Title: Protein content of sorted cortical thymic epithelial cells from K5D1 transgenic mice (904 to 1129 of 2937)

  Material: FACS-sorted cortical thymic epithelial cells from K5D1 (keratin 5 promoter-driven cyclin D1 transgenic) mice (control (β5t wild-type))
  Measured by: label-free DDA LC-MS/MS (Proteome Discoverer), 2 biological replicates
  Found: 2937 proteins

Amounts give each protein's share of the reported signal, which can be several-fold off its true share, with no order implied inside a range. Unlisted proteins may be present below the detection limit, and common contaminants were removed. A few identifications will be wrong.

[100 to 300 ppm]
  Actn3
  Adprs
  Ahsa1
  Ap3b1
  Bsg
  Casp6
  Ccdc6
  Coro7
  Ctbp1
  Ddx46
  Dhrs7
  Dync1li1
  Edc4
  Eea1
  Eif3f
  Eif4g1
  Faf2
  Fermt2
  Flot2
  G6pdx
  Ggt5
  Gnas
  Gnpda1
  Gorasp2
  Hibadh
  Isg20
  Itih4
  Krt19
  Lamtor1
  Lrch1
  Mapk14
  Mcm4
  Mmut
  Mpp7
  Mtatp8
  Nasp
  Ndufs3
  Nipsnap2
  Nutf2
  Plxnb2
  Pmm2
  Prkcd
  Ptpa
  Rad23b
  Rbm25
  Rbp1
  Rigi
  Rpl24
  Rpl32
  Rplp1
  Rps27
  Scfd1
  Sdhb
  Sec23b
  Sephs1
  Slc25a11
  Snrpa
  Snrpd1
  Sp100
  Srp68
  Supt16h
  Tars1
  Tbl1x
  Tm9sf2
  Tns3
  Tomm70
  Uqcrfs1
  Wars1

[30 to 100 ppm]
  A2m
  Aars1
  Abce1
  Add1
  Aifm1
  Ap1m1
  Ap3d1
  Arhgef10l
  Arpc3
  Arvcf
  As3mt
  Atp1b3
  Atp6v0a1
  Atp6v0d1
  Bcap31
  Bphl
  Calcoco1
  Casp1
  Ccar1
  Cd151
  Cd47
  Cdk1
  Clic4
  Coasy
  Cops5
  Cox6c
  Csnk1a1
  Csnk2b
  Dcps
  Ddx19a
  Diaph1
  Dnmt1
  Dtx3l
  Ech1
  Eif2a
  Eif3e
  Eif3l
  Eif4b
  Eif6
  Emd
  Enpp4
  Epb41l5
  Erp29
  Erp44
  Ethe1
  Ewsr1
  Fech
  Fhl1
  Fmo5
  Fxr1
  G3bp1
  Ggh
  Gna11
  Gns
  Gpx1
  Gstm2
  H3c1
  Hdac2
  Hdgf
  Hgs
  Hsd17b12
  Hspe1
  Iah1
  Iars1
  Ifi211
  Ilvbl
  Kng1
  Kpna3
  Lamb3
  Lars1
  Lasp1
  Lgals1
  Mapk3
  Mapre1
  Mat2b
  Mbnl1
  Me1
  Mki67
  Mlec
  Mocs3
  Mprip
  Mpst
  Mri1
  Mtdh
  Myl12b
  Naa15
  Naxd
  Ndufa4
  Ndufs2
  Nfkb1
  Nmi
  Nmt1
  Nploc4
  Nup93
  Ola1
  Osbpl8
  P4ha1
  Pafah1b2
  Pafah1b3
  Pcmt1
  Pdlim3
  Pdxdc1
  Pfkp
  Pgm2
  Pithd1
  Plaa
  Plpbp
  Ppp1r7
  Ppp6c
  Prkar2a
  Prpf3
  Prpf6
  Psmb5
  Ptbp3
  Pzp
  Rab8a
  Rnps1
  Rpl12
  Rpl28
  Rpl37a
  Rps13
  Rraga
  Rtn3
  Scly
  Scrn2
  Sec23ip
  Sec61a1
  Sec61b
  Serhl
  Serpinc1
  Sgta
  Shmt2
  Slc25a42
  Smarcd2
  Snx9
  Sod2
  Ssr4
  St13
  Stxbp3
  Sumo2
  Synpo2
  Tcerg1
  Tecr
  Tiprl
  Tm9sf3
  Tmem201
  Tollip
  Tom1l2
  Trap1
  Trnt1
  Tubb2a
  Txndc5
  Uba3
  Ube2m
  Uso1
  Vapb
  Vps4b
  Ykt6